Equus caballus A0A3Q2LJM7 – Ig-like domain-containing protein

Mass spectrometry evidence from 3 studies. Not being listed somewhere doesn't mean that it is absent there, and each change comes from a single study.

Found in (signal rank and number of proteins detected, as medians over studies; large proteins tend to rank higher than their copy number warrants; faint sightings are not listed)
common digital extensor tendon	no. 220 of 3800 (1 study)
deep digital flexor tendon	no. 260 of 3900 (1 study)
superficial digital flexor tendon	no. 300 of 4600 (1 study)
articular cartilage	no. 430 of 3000 (1 study)

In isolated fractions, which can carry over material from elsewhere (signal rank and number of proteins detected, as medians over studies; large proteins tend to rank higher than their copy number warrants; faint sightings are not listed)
blood plasma, depleted of abundant proteins	no. 47 of 930 (1 study)